LOC111772161 (Eukaryotic translation initiation factor 2 subunit 2) in Equus caballus

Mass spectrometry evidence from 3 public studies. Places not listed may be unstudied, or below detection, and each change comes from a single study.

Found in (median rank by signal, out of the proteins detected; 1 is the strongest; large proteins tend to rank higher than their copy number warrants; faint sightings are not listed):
  articular cartilage; #740 of 3000 (1 study)
  myofibroblasts; #790 of 3200 (1 study)
  superficial digital flexor tendon; #1200 of 4600 (1 study)
  common digital extensor tendon; #1400 of 3800 (1 study)
  deep digital flexor tendon; #1500 of 3900 (1 study)